## Bordetella pertussis ABC transporter, ATP-binding protein (BP1986)

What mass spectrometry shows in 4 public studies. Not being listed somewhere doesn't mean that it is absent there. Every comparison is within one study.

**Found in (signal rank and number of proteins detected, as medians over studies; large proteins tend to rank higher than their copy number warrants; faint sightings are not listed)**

- cultured cells  rank 960 of 1500 (3 studies, 750 to 1200)

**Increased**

- iron-depleted vs iron-replete medium, wild type — Bordetella pertussis Tohama I cultured in Steiner-Scholte medium — 2.8-fold (n=4)

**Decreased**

- JN1 rplN 5'-UTR mutant vs wild type — Bordetella pertussis Tohama I bacterial cells grown in Stainer-Scholte medium — 2.9-fold (n=3)
- 50 mM MgSO4 modulating conditions vs non-modulating conditions, in wild type — Bordetella pertussis Tohama I cells grown in Stainer-Scholte medium — 1.5-fold (n=5)